Proteome changes in human HEK293 cells treated with the compound BI01590068

HEK293 cells were treated for 24 hours with 1 µM BI01590068, an experimental compound annotated as a GSPT1 degrader, and compared with DMSO-treated cells. GSPT1 partners ETF1 in terminating translation, and its removal can stall protein synthesis broadly.

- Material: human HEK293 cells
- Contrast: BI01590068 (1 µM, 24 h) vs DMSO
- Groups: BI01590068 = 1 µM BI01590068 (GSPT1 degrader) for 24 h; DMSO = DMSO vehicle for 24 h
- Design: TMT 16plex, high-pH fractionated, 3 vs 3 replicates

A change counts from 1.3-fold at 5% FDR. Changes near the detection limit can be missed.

Of 7186 proteins tested, 1 was higher and 2 lower in “BI01590068” than in “DMSO”.

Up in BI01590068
CYP51A1 (Lanosterol 14-alpha demethylase) [Q16850]: 1.9-fold, q=0.0005.

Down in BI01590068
GSPT1 (Eukaryotic peptide chain release factor GTP-binding subunit ERF3A) [P15170]: 1.8-fold, q=0.003; EMSY (BRCA2-interacting transcriptional repressor EMSY) [Q7Z589]: 1.5-fold, q=0.04.

GSPT1 falls less than twofold, a much milder effect than more potent GSPT1 degraders produce, and the proteome is otherwise almost unchanged. Without strong GSPT1 loss, the short-lived proteins that vanish when translation stalls are not affected. The rise in lanosterol 14-alpha demethylase, a cholesterol synthesis enzyme, stands out.